Saccharomyces cerevisiae Double-strand break repair protein MRE11 (MRE11) [P32829]

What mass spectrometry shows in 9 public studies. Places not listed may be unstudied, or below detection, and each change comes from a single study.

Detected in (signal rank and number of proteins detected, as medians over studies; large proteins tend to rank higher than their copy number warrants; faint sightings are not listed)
  cultured cells — no. 2300 of 4000 (5 studies, 1000 to 2800)

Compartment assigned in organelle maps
  nucleus — yeast cells

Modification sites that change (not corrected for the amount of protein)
  S560 phosphorylation (P32829): Saccharomyces cerevisiae cells grown in synthetic dextrose complete medium; rapamycin for 1 h vs untreated, in npr1 deletion cells: 1.7x higher (n=3)
  S560 phosphorylation (P32829): Saccharomyces cerevisiae cells grown in SD medium; 8 days of starvation vs exponential growth, both untreated: 1.8x lower (n=3)
  S560 phosphorylation (P32829): Saccharomyces cerevisiae wild-type cells grown in synthetic dextrose complete medium; nitrogen starvation vs exponential growth, wild type: 1.9x higher (n=6)